# Macaca fascicularis SNX27 Sorting nexin 27 [A0A2K5UQJ5]

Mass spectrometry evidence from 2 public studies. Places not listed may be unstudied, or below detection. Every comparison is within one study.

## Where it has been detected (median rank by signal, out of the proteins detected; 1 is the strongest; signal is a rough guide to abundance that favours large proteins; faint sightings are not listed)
cerebral cortex [no. 2200 of 5300 (1 study)]
liver [no. 2600 of 4300 (1 study)]
spinal cord [no. 3000 of 5200 (1 study)]